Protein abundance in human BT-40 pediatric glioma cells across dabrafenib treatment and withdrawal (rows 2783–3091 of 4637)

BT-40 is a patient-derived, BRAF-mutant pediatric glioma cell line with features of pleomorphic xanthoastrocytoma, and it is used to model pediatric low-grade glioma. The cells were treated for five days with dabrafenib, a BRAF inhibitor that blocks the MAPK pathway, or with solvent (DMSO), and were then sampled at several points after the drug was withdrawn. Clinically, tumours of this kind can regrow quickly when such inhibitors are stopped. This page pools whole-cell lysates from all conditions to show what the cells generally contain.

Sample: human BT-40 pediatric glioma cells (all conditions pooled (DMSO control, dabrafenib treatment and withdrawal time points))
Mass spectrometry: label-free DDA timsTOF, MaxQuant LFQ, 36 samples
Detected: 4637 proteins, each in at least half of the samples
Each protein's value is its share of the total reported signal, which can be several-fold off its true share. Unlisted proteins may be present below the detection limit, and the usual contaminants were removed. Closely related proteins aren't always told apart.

2783. SMARCD1; 61 ppm
2784. FN3KRP; 61 ppm
2785. AKT1S1; 61 ppm, found in 34 of 36
2786. PANK4; 61 ppm
2787. PDLIM2; 61 ppm, found in 33 of 36
2788. PLD1; 61 ppm, found in 22 of 36
2789. PURB; 61 ppm, found in 35 of 36
2790. VPS16; 61 ppm, found in 35 of 36
2791. FOXK1; 61 ppm, found in 35 of 36
2792. NADK2; 61 ppm, found in 34 of 36
2793. PJA2; 61 ppm
2794. FKBP14; 61 ppm, found in 34 of 36
2795. GLYR1; 61 ppm
2796. MRPS35; 61 ppm
2797. PPP1R11; 61 ppm, found in 34 of 36
2798. MAIP1; 61 ppm, found in 35 of 36
2799. KIF13B; 61 ppm
2800. OXA1L; 60 ppm, found in 29 of 36
2801. SERPINB8; 60 ppm
2802. UBL5; 60 ppm, found in 20 of 36
2803. WASHC5; 60 ppm
2804. UTP4; 60 ppm
2805. TPRKB; 60 ppm, found in 35 of 36
2806. SLAIN2; 60 ppm
2807. PBX2; 60 ppm, found in 31 of 36
2808. DHCR24; 60 ppm, found in 25 of 36
2809. MAP3K20; 60 ppm
2810. APOL2; 60 ppm, found in 31 of 36
2811. DDX52; 60 ppm
2812. BCCIP; 60 ppm, found in 26 of 36
2813. CASP7; 60 ppm
2814. BIN3; 60 ppm, found in 35 of 36
2815. IRS1; 60 ppm
2816. TBCC; 60 ppm
2817. ACSF2; 60 ppm, found in 34 of 36
2818. SCYL1; 60 ppm
2819. TOP2A; 59 ppm, found in 28 of 36
2820. BLMH; 59 ppm
2821. FAM114A2; 59 ppm
2822. ATP6V1D; 59 ppm, found in 29 of 36
2823. TRMT5; 59 ppm
2824. GOSR2; 59 ppm, found in 34 of 36
2825. MRPL16; 59 ppm
2826. FXR2; 59 ppm
2827. TSR1; 59 ppm
2828. DNLZ; 59 ppm, found in 28 of 36
2829. HSPA13; 59 ppm
2830. KDM3B; 59 ppm
2831. TRIP11; 59 ppm
2832. SLC20A1; 59 ppm, found in 29 of 36
2833. TRAF1; 59 ppm, found in 35 of 36
2834. CRYZL1; 59 ppm, found in 33 of 36
2835. MYL6B; 59 ppm, found in 33 of 36
2836. RRAGA; 59 ppm
2837. LYPLAL1; 59 ppm, found in 28 of 36
2838. P3H3; 59 ppm
2839. C11orf54; 59 ppm
2840. SLC4A1AP; 59 ppm
2841. WDR3; 59 ppm
2842. CCDC22; 59 ppm
2843. TMEM30A; 59 ppm, found in 34 of 36
2844. PQBP1; 59 ppm, found in 29 of 36
2845. KPNA1; 59 ppm, found in 33 of 36
2846. EMC3; 58 ppm, found in 35 of 36
2847. PTER; 58 ppm
2848. NEDD1; 58 ppm, found in 33 of 36
2849. PDHX; 58 ppm, found in 25 of 36
2850. PPP2R5E; 58 ppm
2851. ARHGAP35; 58 ppm
2852. DUS3L; 58 ppm
2853. RBCK1; 58 ppm
2854. EMC8; 58 ppm
2855. ABRACL; 58 ppm, found in 30 of 36
2856. ZFAND5; 58 ppm, found in 20 of 36
2857. CLCC1; 58 ppm
2858. ADD2; 58 ppm
2859. CRNKL1; 58 ppm
2860. GYS1; 58 ppm
2861. ARIH1; 58 ppm
2862. XPO4; 58 ppm
2863. MRPL55; 58 ppm, found in 27 of 36
2864. CRIM1; 58 ppm
2865. SUGP2; 58 ppm
2866. EMC7; 58 ppm, found in 34 of 36
2867. AAMDC; 57 ppm, found in 32 of 36
2868. DCTN6; 57 ppm, found in 34 of 36
2869. NPC1; 57 ppm
2870. RAB1A; 57 ppm, found in 34 of 36
2871. ENPP1; 57 ppm, found in 35 of 36
2872. CPPED1; 57 ppm, found in 19 of 36
2873. MYO10; 57 ppm
2874. BAIAP2L1; 57 ppm, found in 35 of 36
2875. ZC3H11A; 57 ppm, found in 35 of 36
2876. NPC2; 57 ppm, found in 21 of 36
2877. EIPR1; 57 ppm
2878. SCRIB; 57 ppm
2879. FKBP2; 57 ppm, found in 34 of 36
2880. SLC30A7; 57 ppm, found in 26 of 36
2881. AARSD1; 57 ppm, found in 35 of 36
2882. ZNF346; 57 ppm, found in 30 of 36
2883. HSPA4L; 57 ppm
2884. DHPS; 57 ppm, found in 34 of 36
2885. FAH; 57 ppm, found in 32 of 36
2886. ARID1A; 57 ppm
2887. TRAFD1; 57 ppm, found in 27 of 36
2888. DDX27; 57 ppm, found in 28 of 36
2889. SCD5; 57 ppm, found in 31 of 36
2890. MPI; 57 ppm
2891. ALG5; 57 ppm, found in 33 of 36
2892. VPS25; 57 ppm, found in 31 of 36
2893. CLPB; 57 ppm
2894. SCAF8; 57 ppm
2895. IWS1; 56 ppm
2896. RPS6KA3; 56 ppm
2897. LIG3; 56 ppm
2898. UBXN7; 56 ppm, found in 34 of 36
2899. SENP3; 56 ppm, found in 30 of 36
2900. BAD; 56 ppm, found in 32 of 36
2901. NFXL1; 56 ppm, found in 35 of 36
2902. TAOK3; 56 ppm
2903. NDUFA3; 56 ppm, found in 22 of 36
2904. RAB3GAP2; 56 ppm
2905. PPP2R5C; 56 ppm, found in 31 of 36
2906. MSH2; 56 ppm
2907. SCAMP1; 56 ppm, found in 33 of 36
2908. PPP3CB; 56 ppm, found in 35 of 36
2909. SCO1; 56 ppm, found in 21 of 36
2910. UBE2R2; 56 ppm, found in 26 of 36
2911. SAMD4B; 56 ppm, found in 30 of 36
2912. RPS6KB1; 56 ppm, found in 30 of 36
2913. PRKAB2; 56 ppm
2914. PSME3IP1; 56 ppm
2915. SMC4; 56 ppm
2916. RAC2; 56 ppm, found in 30 of 36
2917. SS18; 56 ppm, found in 25 of 36
2918. CWC22; 56 ppm, found in 34 of 36
2919. VPS33A; 56 ppm
2920. FMNL3; 56 ppm, found in 35 of 36
2921. MYEF2; 56 ppm, found in 22 of 36
2922. TLK2; 56 ppm, found in 30 of 36
2923. VPS26B; 56 ppm
2924. RHOT2; 56 ppm, found in 33 of 36
2925. IRF9; 56 ppm, found in 32 of 36
2926. LGALS3BP; 55 ppm
2927. PRMT3; 55 ppm
2928. TMEM14C; 55 ppm, found in 29 of 36
2929. UBAP2; 55 ppm
2930. CIT; 55 ppm, found in 33 of 36
2931. POLR2G; 55 ppm, found in 34 of 36
2932. LYRM7; 55 ppm, found in 34 of 36
2933. TRMT61B; 55 ppm, found in 33 of 36
2934. TRIP13; 55 ppm
2935. DNAJA3; 55 ppm
2936. MLST8; 55 ppm
2937. GCSH; 55 ppm, found in 19 of 36
2938. TBCD; 55 ppm
2939. WDR36; 55 ppm
2940. PIGS; 55 ppm
2941. NCAPG; 55 ppm, found in 30 of 36
2942. SAP30BP; 55 ppm, found in 34 of 36
2943. CLMP; 55 ppm, found in 33 of 36
2944. STIM1; 55 ppm
2945. POGZ; 55 ppm
2946. COG1; 55 ppm, found in 35 of 36
2947. PEX19; 55 ppm, found in 35 of 36
2948. GTF3C4; 55 ppm
2949. TRAF6; 55 ppm, found in 35 of 36
2950. MAN1A2; 55 ppm, found in 30 of 36
2951. QTRT1; 55 ppm, found in 35 of 36
2952. SIRT5; 55 ppm, found in 34 of 36
2953. TRIM2; 54 ppm
2954. HEXIM1; 54 ppm, found in 35 of 36
2955. RBM28; 54 ppm
2956. EFL1; 54 ppm
2957. MAP2; 54 ppm, found in 32 of 36
2958. DCAF13; 54 ppm
2959. MCU; 54 ppm, found in 34 of 36
2960. RFC2; 54 ppm, found in 35 of 36
2961. EEF2K; 54 ppm, found in 28 of 36
2962. NDRG1; 54 ppm, found in 34 of 36
2963. DNAJC11; 54 ppm
2964. UTP18; 54 ppm
2965. RBFOX2; 54 ppm, found in 25 of 36
2966. SCYL2; 54 ppm
2967. ZNF638; 54 ppm
2968. HOOK3; 54 ppm
2969. CORO7; 54 ppm, found in 35 of 36
2970. VARS2; 54 ppm
2971. NUBP2; 54 ppm, found in 30 of 36
2972. SLC2A3/SLC2A14; 54 ppm, found in 32 of 36
2973. TUBA1B; 54 ppm, found in 20 of 36
2974. RANBP6; 54 ppm
2975. RP2; 54 ppm
2976. SERPINB1; 54 ppm
2977. TRIM22; 54 ppm
2978. KRI1; 54 ppm, found in 34 of 36
2979. NOB1; 54 ppm, found in 34 of 36
2980. THOC1; 54 ppm
2981. CFDP1; 54 ppm, found in 33 of 36
2982. DNAJB12; 54 ppm, found in 26 of 36
2983. DLGAP4; 54 ppm, found in 35 of 36
2984. TFCP2; 54 ppm, found in 35 of 36
2985. POP7; 54 ppm, found in 32 of 36
2986. STXBP5; 54 ppm
2987. ANKRD28; 53 ppm
2988. SLC4A7; 53 ppm
2989. OSBPL11; 53 ppm
2990. LSM14B; 53 ppm, found in 31 of 36
2991. RRAGC/RRAGD; 53 ppm
2992. RIPK1; 53 ppm
2993. EXOSC9; 53 ppm, found in 32 of 36
2994. JUN; 53 ppm, found in 28 of 36
2995. CAMLG; 53 ppm, found in 33 of 36
2996. COA6; 53 ppm
2997. BRCC3; 53 ppm, found in 30 of 36
2998. IFIH1; 53 ppm
2999. THOC5; 53 ppm
3000. NQO2; 53 ppm, found in 35 of 36
3001. GSDME; 53 ppm
3002. WASL; 53 ppm
3003. ATP2C1; 53 ppm, found in 35 of 36
3004. IKBKG; 53 ppm
3005. DCUN1D5; 53 ppm
3006. SMPD4; 52 ppm
3007. MRPL14; 52 ppm, found in 24 of 36
3008. RNF40; 52 ppm
3009. SMARCAL1; 52 ppm
3010. SRC; 52 ppm, found in 25 of 36
3011. WDR43; 52 ppm
3012. OTUD4; 52 ppm
3013. PPP6R1; 52 ppm, found in 33 of 36
3014. UTP6; 52 ppm
3015. UNC93B1; 52 ppm, found in 24 of 36
3016. EFEMP2; 52 ppm, found in 32 of 36
3017. PRPSAP2; 52 ppm, found in 35 of 36
3018. OS9; 52 ppm
3019. MYCBP; 52 ppm, found in 33 of 36
3020. TARS2; 52 ppm
3021. ASPSCR1; 52 ppm
3022. WDFY1; 52 ppm
3023. GOLPH3; 52 ppm
3024. TMA16; 52 ppm, found in 35 of 36
3025. CCDC134; 52 ppm, found in 31 of 36
3026. LRIF1; 52 ppm, found in 33 of 36
3027. PPP1R9B; 52 ppm
3028. MAK16; 52 ppm, found in 35 of 36
3029. CUL5; 52 ppm
3030. ZNF622; 52 ppm
3031. PREB; 52 ppm, found in 35 of 36
3032. RIPK2; 52 ppm
3033. WRNIP1; 52 ppm
3034. AP1S1; 51 ppm, found in 24 of 36
3035. RING1; 51 ppm, found in 33 of 36
3036. DCAF7; 51 ppm, found in 32 of 36
3037. CSNK1E; 51 ppm
3038. FST; 51 ppm, found in 32 of 36
3039. ATE1; 51 ppm
3040. UFSP2; 51 ppm
3041. BABAM2; 51 ppm, found in 31 of 36
3042. RNF31; 51 ppm, found in 35 of 36
3043. RAB11FIP5; 51 ppm
3044. MRPL19; 51 ppm
3045. PIP4K2A; 51 ppm, found in 34 of 36
3046. XAF1; 51 ppm
3047. FHIP2A; 51 ppm
3048. PPP4R1; 51 ppm
3049. LTV1; 51 ppm, found in 35 of 36
3050. NKRF; 51 ppm, found in 30 of 36
3051. ANAPC1; 51 ppm
3052. RABL6; 51 ppm, found in 35 of 36
3053. LRWD1; 51 ppm
3054. BRD4; 51 ppm
3055. TMTC3; 51 ppm, found in 35 of 36
3056. HIP1; 51 ppm, found in 35 of 36
3057. UBA5; 51 ppm, found in 35 of 36
3058. HPF1; 51 ppm
3059. MAPRE2; 51 ppm, found in 34 of 36
3060. DDX50; 51 ppm
3061. NDUFB6; 51 ppm, found in 25 of 36
3062. CDH2; 51 ppm, found in 27 of 36
3063. TMX4; 51 ppm, found in 30 of 36
3064. CCDC88A; 51 ppm
3065. IMP3; 51 ppm, found in 35 of 36
3066. DDX10; 50 ppm
3067. TRIR; 50 ppm, found in 21 of 36
3068. EDC3; 50 ppm, found in 35 of 36
3069. AP1B1; 50 ppm, found in 35 of 36
3070. SEC24A; 50 ppm, found in 35 of 36
3071. RBM12B; 50 ppm, found in 35 of 36
3072. AQR; 50 ppm
3073. EXOC5; 50 ppm
3074. ATP5MG; 50 ppm, found in 19 of 36
3075. BRD8; 50 ppm, found in 24 of 36
3076. RBM4B; 50 ppm, found in 35 of 36
3077. LPIN1; 50 ppm, found in 29 of 36
3078. COMMD9; 50 ppm
3079. SOS1; 50 ppm, found in 23 of 36
3080. KIDINS220; 50 ppm
3081. DIDO1; 50 ppm
3082. PUM2; 50 ppm, found in 32 of 36
3083. CLUH; 50 ppm
3084. TRRAP; 50 ppm
3085. WNK1; 50 ppm
3086. MRPL28; 50 ppm
3087. THNSL1; 50 ppm
3088. PTPRJ; 50 ppm
3089. APOOL; 50 ppm, found in 29 of 36
3090. NME4; 50 ppm
3091. RPP30; 50 ppm